## nt5c2a (Cytosolic purine 5'-nucleotidase), Danio rerio

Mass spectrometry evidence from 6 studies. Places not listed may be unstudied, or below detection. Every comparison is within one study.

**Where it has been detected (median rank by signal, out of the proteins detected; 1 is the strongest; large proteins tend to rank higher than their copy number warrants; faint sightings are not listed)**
  atrium  #680 of 5300 (1 study)
  ventricle  #850 of 5000 (1 study)
  sperm  #1100 of 4700 (1 study)
  heart  #530 of 1200 (1 study)
  liver  #1400 of 5200 (1 study)
  embryo  #2000 of 7700 (1 study)

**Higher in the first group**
  day 28 (late stationary phase) vs day 4 (early exponential phase), in zebrafish PAC2 embryonic cell line cultured cells: 2× (n=3)
  day 18 (early stationary phase) vs day 7 (mid-exponential phase), in zebrafish PAC2 embryonic cell line cultured cells: 1.7× (n=3)